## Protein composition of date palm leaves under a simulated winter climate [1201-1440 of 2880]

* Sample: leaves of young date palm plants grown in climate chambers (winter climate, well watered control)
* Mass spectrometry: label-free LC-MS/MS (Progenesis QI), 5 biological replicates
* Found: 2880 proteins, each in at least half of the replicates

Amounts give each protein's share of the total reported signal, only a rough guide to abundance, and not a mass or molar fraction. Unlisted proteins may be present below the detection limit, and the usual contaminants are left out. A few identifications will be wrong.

thioredoxin-1-like (XP_008778484.1): 36 ppm; mannose-specific lectin 3-like (XP_008798183.1): 36 ppm; 60S ribosomal protein L18-2 (XP_008775991.1): 36 ppm; translation initiation factor IF-2, chloroplastic-like (XP_008787640.1): 36 ppm; UPF0160 protein MYG1, mitochondrial (XP_008803961.1): 36 ppm; carbamoyl-phosphate synthase large chain, chloroplastic-like (XP_008775915.1): 36 ppm; uncharacterized protein ycf37 (XP_008791257.1): 36 ppm; peptidyl-prolyl cis-trans isomerase FKBP19, chloroplastic isoform X1 (XP_008797137.1): 36 ppm; DEAD-box ATP-dependent RNA helicase 3, chloroplastic (XP_008798630.1): 36 ppm; LOW QUALITY PROTEIN: subtilisin-like protease SBT3.9 (XP_017698028.1): 36 ppm; hexokinase-2-like isoform X1 (XP_008795834.1): 36 ppm; cysteine synthase-like (XP_008779550.1): 36 ppm; proteasome subunit beta type-5-like (XP_008810773.1): 36 ppm; GDSL esterase/lipase At5g03810-like (XP_008794047.1): 36 ppm; 6-phosphogluconate dehydrogenase, decarboxylating 1, chloroplastic-like (XP_008811378.1): 36 ppm.
basic blue protein-like (XP_008775007.1): 36 ppm; eukaryotic peptide chain release factor subunit 1-3-like (XP_008811768.1): 35 ppm; high-light-induced protein, chloroplastic (XP_008801597.1): 35 ppm; DEAD-box ATP-dependent RNA helicase 53-like (XP_008805257.1): 35 ppm; protein FLX-like 3 (XP_008788558.1): 35 ppm; uncharacterized protein LOC103705004 (XP_008786785.1): 35 ppm; chlorophyll synthase, chloroplastic (XP_008792890.1): 35 ppm; T-complex protein 1 subunit eta (XP_008780955.1): 35 ppm; mitochondrial import inner membrane translocase subunit Tim9 (XP_008802740.1): 35 ppm; 2-hydroxyacyl-CoA lyase-like (XP_008787650.1): 35 ppm; ras-related protein Rab7 (XP_008792342.1): 35 ppm; 5'-adenylylsulfate reductase 3, chloroplastic-like (XP_008789819.1): 35 ppm; actin-7-like, partial (XP_017696585.1): 35 ppm; probable 4-hydroxy-tetrahydrodipicolinate reductase 1, chloroplastic (XP_008808387.1): 35 ppm; phosphoribosylaminoimidazole carboxylase, chloroplastic (XP_008791607.1): 34 ppm.
dihydrolipoyllysine-residue succinyltransferase component of 2-oxoglutarate dehydrogenase complex 1, mitochondrial-like (XP_008801119.1): 34 ppm; TOM1-like protein 2 (XP_008813149.1): 34 ppm; lipoamide acyltransferase component of branched-chain alpha-keto acid dehydrogenase complex, mitochondrial (XP_008789847.1): 34 ppm; protease Do-like 2, chloroplastic isoform X1 (XP_008800525.1): 34 ppm; sucrose synthase 7-like isoform X2 (XP_008804386.1): 34 ppm; nascent polypeptide-associated complex subunit alpha-like protein 1 (XP_008796179.1): 34 ppm; cytochrome P450 714C2-like (XP_008796964.1): 34 ppm; 2,3-bisphosphoglycerate-independent phosphoglycerate mutase-like (XP_017698933.1): 34 ppm; single-stranded DNA-binding protein WHY1, chloroplastic-like (XP_017701720.1): 34 ppm; aspartate--tRNA ligase 2, cytoplasmic-like (XP_008809076.1): 34 ppm; flavin-containing monooxygenase FMO GS-OX-like 2 (XP_008787000.1): 34 ppm; plant UBX domain-containing protein 11 (XP_008804181.1): 34 ppm; protein TSS isoform X1 (XP_008790118.1): 34 ppm; dihydrolipoyllysine-residue acetyltransferase component 2 of pyruvate dehydrogenase complex, mitochondrial-like (XP_008810367.1): 34 ppm; NADH dehydrogenase subunit 9 (mitochondrion) (YP_005090396.1): 33 ppm.
endo-1,3 (XP_008802649.1): 33 ppm; acetylglutamate kinase, chloroplastic-like (XP_008791521.1): 33 ppm; probable calcium-binding protein CML18 (XP_008782318.1): 33 ppm; LOW QUALITY PROTEIN: beta-galactosidase 15-like (XP_008794977.2): 33 ppm; non-specific lipid-transfer protein 1-like (XP_008798559.1): 33 ppm; uncharacterized protein At2g34160-like (XP_008792056.1): 33 ppm; ATP-dependent Clp protease proteolytic subunit 5, chloroplastic-like isoform X1 (XP_008808669.1): 33 ppm; 60 kDa jasmonate-induced protein-like (XP_008775611.1): 33 ppm; eukaryotic translation initiation factor 5A-2-like (XP_008787088.1): 33 ppm; valine--tRNA ligase, chloroplastic/mitochondrial 2, partial (XP_008777604.1): 33 ppm; LOW QUALITY PROTEIN: 50S ribosomal protein L27, chloroplastic (XP_008801675.2): 33 ppm; rhodanese-like/PpiC domain-containing protein 12, chloroplastic (XP_008798389.1): 33 ppm; sorting nexin 1 isoform X1 (XP_008806101.1): 33 ppm; RNA-binding protein 1 isoform X2 (XP_008790541.1): 33 ppm; probable 2-carboxy-D-arabinitol-1-phosphatase (XP_008783144.1): 32 ppm.
glycine--tRNA ligase, mitochondrial 1-like, partial (XP_008779420.1): 32 ppm; activator of 90 kDa heat shock protein ATPase homolog 1 (XP_008791864.1): 32 ppm; probable mediator of RNA polymerase II transcription subunit 37c (XP_008812036.1): 32 ppm; ATP synthase F0 subunit 8 (mitochondrion) (YP_005090394.1): 32 ppm; alanine aminotransferase 2-like (XP_008797360.1): 32 ppm; tubulin alpha-3 chain (XP_008813089.1): 32 ppm; nuclear pore complex protein NUP50A-like (XP_008786162.1): 31 ppm; gamma carbonic anhydrase-like 2, mitochondrial (XP_008801849.1): 31 ppm; ATP-dependent Clp protease proteolytic subunit 6, chloroplastic (XP_008790347.1): 31 ppm; THO complex subunit 4A-like isoform X1 (XP_008803414.1): 31 ppm; heme-binding-like protein At3g10130, chloroplastic (XP_008787765.1): 31 ppm; protein SRC2 (XP_008779256.1): 31 ppm; uncharacterized protein LOC103718855 (XP_008806074.1): 31 ppm; thioredoxin M1, chloroplastic-like (XP_008796723.1): 31 ppm; polyadenylate-binding protein RBP45 (XP_008806741.1): 31 ppm.
uncharacterized protein LOC103707728 isoform X1 (XP_008790558.1): 31 ppm; 60S ribosomal protein L12 (XP_008798177.1): 31 ppm; glycine-rich RNA-binding protein RZ1A isoform X2 (XP_008785787.1): 31 ppm; protein CHLOROPLAST ENHANCING STRESS TOLERANCE, chloroplastic-like isoform X1 (XP_008798725.1): 31 ppm; WD-40 repeat-containing protein MSI4-like (XP_008807913.1): 31 ppm; NADH dehydrogenase [ubiquinone] 1 beta subcomplex subunit 9 (XP_008793735.1): 31 ppm; eukaryotic translation initiation factor (XP_008810701.1): 31 ppm; uncharacterized protein LOC103712069 (XP_008796677.1): 31 ppm; NADP-dependent malic enzyme-like isoform X1 (XP_008794107.1): 30 ppm; malate dehydrogenase-like (XP_008805221.1): 30 ppm; RNA-binding protein 8A-like (XP_008793677.1): 30 ppm; KH domain-containing protein At4g18375-like isoform X2 (XP_017695869.1): 30 ppm; cytochrome b-c1 complex subunit Rieske-4, mitochondrial-like (XP_008776970.1): 30 ppm; isoflavone reductase-like protein (XP_008784914.1): 30 ppm; elongation factor 1-delta 1-like (XP_008795642.1): 30 ppm.
acetyl-CoA acetyltransferase, cytosolic 1-like (XP_008782420.1): 30 ppm; protein CutA 1, chloroplastic-like (XP_008795180.1): 30 ppm; GDSL esterase/lipase At1g28570-like, partial (XP_008812182.1): 30 ppm; aldehyde dehydrogenase family 2 member C4 (XP_008808790.1): 30 ppm; superoxide dismutase (XP_008800522.1): 30 ppm; late embryogenesis abundant protein Lea14-A (XP_008795021.1): 30 ppm; probable calcium-binding protein CML49 (XP_008786888.1): 30 ppm; homeobox protein knotted-1-like 13 (XP_008779592.1): 30 ppm; probable methylenetetrahydrofolate reductase (XP_008804672.1): 30 ppm; serine--tRNA ligase-like (XP_008788904.1): 30 ppm; probable nucleolar protein 5-2 (XP_008799299.1): 30 ppm; phosphoinositide phospholipase C 2-like (XP_008793309.1): 30 ppm; endonuclease 2-like (XP_008797810.1): 30 ppm; bark storage protein A (XP_008783246.1): 29 ppm; phenylalanine ammonia-lyase (XP_008805217.1): 29 ppm.
fatty-acid-binding protein 1 (XP_017700804.1): 29 ppm; far upstream element-binding protein 2-like (XP_008775737.1): 29 ppm; bifunctional aspartokinase/homoserine dehydrogenase 1, chloroplastic-like isoform X1 (XP_008801921.1): 29 ppm; anthranilate phosphoribosyltransferase, chloroplastic-like (XP_008812170.1): 29 ppm; nucleosome assembly protein 1 (XP_008808078.1): 29 ppm; insulin-degrading enzyme-like 1, peroxisomal (XP_008804352.1): 29 ppm; imidazole glycerol phosphate synthase hisHF, chloroplastic (XP_017700206.1): 29 ppm; uncharacterized protein LOC103724093 (XP_008813467.1): 29 ppm; protein C2-DOMAIN ABA-RELATED 4-like (XP_008804356.1): 29 ppm; 3-hydroxybutyryl-CoA dehydrogenase (XP_008810553.1): 29 ppm; 3-isopropylmalate dehydrogenase 2, chloroplastic-like (XP_008799875.1): 29 ppm; 60S ribosomal protein L5-like (XP_008800755.1): 29 ppm; probable 2-oxoglutarate-dependent dioxygenase AOP1.2 (XP_008780295.1): 29 ppm; leucine-rich repeat extensin-like protein 4 (XP_008786172.1): 29 ppm; ATPase 10, plasma membrane-type-like (XP_008783452.1): 29 ppm.
translationally-controlled tumor protein homolog isoform X1 (XP_008800821.1): 29 ppm; beta-hexosaminidase 3 (XP_008788259.1): 29 ppm; 60S ribosomal protein L14-1 (XP_008810344.1): 29 ppm; ATP-dependent Clp protease proteolytic subunit 5, chloroplastic-like (XP_008781113.1): 29 ppm; proteasome activator subunit 4-like isoform X1 (XP_017699918.1): 29 ppm; uncharacterized protein LOC103709778 (XP_008793501.1): 29 ppm; branched-chain-amino-acid aminotransferase 3, chloroplastic-like isoform X1 (XP_008790278.1): 29 ppm; leucine--tRNA ligase, chloroplastic/mitochondrial isoform X2 (XP_008776029.1): 28 ppm; 26S proteasome non-ATPase regulatory subunit 1 homolog A-like isoform X3 (XP_008781721.1): 28 ppm; 60S acidic ribosomal protein P1-like (XP_008775292.1): 28 ppm; malate dehydrogenase, chloroplastic-like (XP_008802595.1): 28 ppm; ferritin-3, chloroplastic-like (XP_008811159.1): 28 ppm; sec-independent protein translocase protein TATB, chloroplastic-like (XP_008787432.1): 28 ppm; universal stress protein A-like protein (XP_008797667.1): 28 ppm; NADH-plastoquinone oxidoreductase chain 5 (chloroplast) (YP_003540980.1): 28 ppm.
SAP-like protein BP-73 (XP_008797974.1): 28 ppm; peptidyl-prolyl cis-trans isomerase CYP37, chloroplastic (XP_008809310.1): 28 ppm; psbP domain-containing protein 4, chloroplastic isoform X1 (XP_008786551.1): 28 ppm; methionine aminopeptidase 1B, chloroplastic-like (XP_008809140.1): 28 ppm; probable nucleoredoxin 2 (XP_008806406.1): 28 ppm; uncharacterized protein LOC103714214 (XP_008799619.1): 28 ppm; ubiquitin-activating enzyme E1 1-like (XP_008811687.1): 28 ppm; ultraviolet-B receptor UVR8 (XP_008781629.1): 28 ppm; alpha-glucosidase 2 isoform X2 (XP_008775211.1): 28 ppm; dirigent protein 19-like, partial (XP_008807687.1): 28 ppm; importin beta-like SAD2 (XP_008777785.2): 28 ppm; red chlorophyll catabolite reductase (XP_008782223.1): 28 ppm; eukaryotic translation initiation factor 3 subunit B-like (XP_008784685.1): 28 ppm; endochitinase EP3-like (XP_008800296.1): 28 ppm; actin-3-like (XP_008788057.1): 28 ppm.
ADP,ATP carrier protein 1, mitochondrial-like (XP_008798767.1): 28 ppm; ran-binding protein 1 homolog b-like (XP_008789135.1): 28 ppm; acid phosphatase 1-like (XP_008798588.2): 27 ppm; furostanol glycoside 26-O-beta-glucosidase-like isoform X2 (XP_008799933.1): 27 ppm; 3-dehydroquinate synthase homolog isoform X1 (XP_008811564.1): 27 ppm; FAD-dependent urate hydroxylase (XP_008798816.1): 27 ppm; 3-hydroxyisobutyryl-CoA hydrolase-like protein 5 (XP_008798297.1): 27 ppm; clavaminate synthase-like protein At3g21360 (XP_008789286.1): 27 ppm; transportin-1 (XP_008783391.1): 27 ppm; probable polyribonucleotide nucleotidyltransferase 1, chloroplastic (XP_017701138.1): 27 ppm; uncharacterized protein LOC103717428 (XP_008804031.1): 27 ppm; probable tocopherol cyclase, chloroplastic (XP_008783245.1): 27 ppm; uncharacterized protein LOC103719037 (XP_008806317.1): 27 ppm; glycine--tRNA ligase, mitochondrial 1-like (XP_008779408.2): 27 ppm; uncharacterized protein LOC103714270 (XP_008799683.1): 27 ppm.
probable NADH dehydrogenase [ubiquinone] 1 alpha subcomplex subunit 12 (XP_008788681.1): 27 ppm; 14 kDa zinc-binding protein (XP_008798226.1): 27 ppm; universal stress protein PHOS32-like, partial (XP_008788982.2): 27 ppm; tropinone reductase-like 3 (XP_008803494.1): 27 ppm; probable phospholipid hydroperoxide glutathione peroxidase (XP_008790648.1): 27 ppm; adenylosuccinate synthetase, chloroplastic-like (XP_008801936.1): 27 ppm; dynamin-related protein 1E (XP_008812821.1): 27 ppm; perakine reductase-like (XP_008778116.1): 27 ppm; reticulon-like protein B8 (XP_008809740.1): 27 ppm; eukaryotic translation initiation factor 3 subunit J-like (XP_008797937.1): 27 ppm; putative aconitate hydratase, cytoplasmic (XP_008804304.1): 27 ppm; sm-like protein LSM3B (XP_008784155.1): 27 ppm; hydroxyphenylpyruvate reductase-like (XP_008793047.1): 27 ppm; elongation factor Tu, mitochondrial-like (XP_008809950.1): 27 ppm; probable membrane metalloprotease ARASP2, chloroplastic (XP_008804310.1): 27 ppm.
eukaryotic translation initiation factor 2 subunit gamma-like (XP_008800867.1): 27 ppm; LOW QUALITY PROTEIN: putative 3,4-dihydroxy-2-butanone kinase (XP_008798256.1): 26 ppm; tetraspanin-3-like (XP_008792155.1): 26 ppm; 3-phosphoshikimate 1-carboxyvinyltransferase 2 (XP_008813028.1): 26 ppm; NAP1-related protein 1 (XP_017700521.1): 26 ppm; 22.0 kDa class IV heat shock protein-like (XP_008781973.1): 26 ppm; probable 2-oxoglutarate-dependent dioxygenase AOP1 (XP_008784635.1): 26 ppm; CBS domain-containing protein CBSCBSPB3 (XP_008781501.1): 26 ppm; serine carboxypeptidase II-3-like (XP_008783277.1): 26 ppm; serine carboxypeptidase 1-like (XP_008794935.1): 26 ppm; probable tRNA N6-adenosine threonylcarbamoyltransferase (XP_008794088.1): 26 ppm; LOW QUALITY PROTEIN: acetate/butyrate--CoA ligase AAE7, peroxisomal-like (XP_008786232.1): 26 ppm; ribokinase (XP_008785766.2): 26 ppm; LOW QUALITY PROTEIN: coatomer subunit delta-2-like (XP_008813284.2): 26 ppm; probable 6-phosphogluconolactonase 4, chloroplastic (XP_008810711.1): 26 ppm.
histidine--tRNA ligase, cytoplasmic (XP_008777840.1): 26 ppm; thioredoxin reductase NTRB-like (XP_008796259.1): 26 ppm; protein BOLA4, chloroplastic/mitochondrial-like (XP_008797968.1): 26 ppm; eukaryotic translation initiation factor 1A (XP_008806275.1): 26 ppm; vesicle-associated protein 2-1 isoform X2 (XP_008798829.1): 26 ppm; NADH dehydrogenase [ubiquinone] iron-sulfur protein 7, mitochondrial-like (XP_008795466.1): 26 ppm; ferredoxin--nitrite reductase, chloroplastic (XP_008778364.1): 26 ppm; annexin D1-like (XP_008794526.1): 26 ppm; protein FLUORESCENT IN BLUE LIGHT, chloroplastic isoform X1 (XP_008798744.1): 26 ppm; probable glucan endo-1,3-beta-glucosidase A6 (XP_008792939.1): 26 ppm; protein NLRC3-like isoform X1 (XP_008793815.1): 26 ppm; subtilisin-like protease SBT1.9 (XP_008785865.1): 26 ppm; ubiquitin carboxyl-terminal hydrolase 3-like isoform X1 (XP_008798792.1): 26 ppm; peptidyl-prolyl cis-trans isomerase FKBP12 (XP_008811022.1): 26 ppm; uncharacterized protein At5g03900, chloroplastic isoform X1 (XP_008787778.1): 26 ppm.
K(+) efflux antiporter 2, chloroplastic (XP_008778621.1): 26 ppm; isovaleryl-CoA dehydrogenase, mitochondrial (XP_008789070.1): 26 ppm; mitochondrial outer membrane protein porin 5-like (XP_008805677.1): 26 ppm; histone H4 (XP_008781903.1): 26 ppm; 50S ribosomal protein L15, chloroplastic-like (XP_017695906.1): 25 ppm; fructokinase-2-like (XP_008777085.1): 25 ppm; ribulose-1,5 bisphosphate carboxylase/oxygenase large subunit N-methyltransferase, chloroplastic isoform X1 (XP_008802701.1): 25 ppm; calcium-dependent protein kinase 3-like (XP_008792394.1): 25 ppm; acidic endochitinase-like (XP_008798675.1): 25 ppm; alternative NAD(P)H-ubiquinone oxidoreductase C1, chloroplastic/mitochondrial isoform X3 (XP_008813033.1): 25 ppm; probable NAD(P)H dehydrogenase (quinone) FQR1-like 2 (XP_008805501.1): 25 ppm; clathrin light chain 2-like (XP_008778291.1): 25 ppm; importin subunit beta-1-like (XP_008777010.1): 25 ppm; photosynthetic NDH subunit of lumenal location 4, chloroplastic (XP_017698514.1): 25 ppm; probable protein phosphatase 2C 62 (XP_008782121.1): 25 ppm.
LOW QUALITY PROTEIN: cytochrome P450 CYP72A219-like (XP_008798317.2): 25 ppm; LOW QUALITY PROTEIN: 6-phosphogluconate dehydrogenase, decarboxylating 1, chloroplastic-like (XP_008805334.1): 25 ppm; binding partner of ACD11 1-like isoform X1 (XP_008778212.1): 25 ppm; 60S ribosomal protein L7-2 (XP_008789605.1): 25 ppm; serine/arginine-rich splicing factor RS31-like (XP_008790534.1): 25 ppm; protein TIC 56, chloroplastic (XP_008777698.1): 25 ppm; 60S ribosomal protein L35a-1 (XP_008791426.1): 25 ppm; uncharacterized protein LOC103710621 (XP_008794659.1): 25 ppm; proteasome subunit beta type-2-B-like (XP_008786037.1): 25 ppm; isocitrate dehydrogenase (XP_008812172.1): 25 ppm; S-adenosylmethionine synthase 1 (XP_008800644.1): 25 ppm; TOM1-like protein 2 (XP_008805226.1): 25 ppm; uncharacterized protein LOC103700855 isoform X1 (XP_008780959.1): 25 ppm; AAA-ATPase ASD, mitochondrial-like (XP_008777474.1): 25 ppm; probable manganese-transporting ATPase PDR2 (XP_008793945.1): 25 ppm.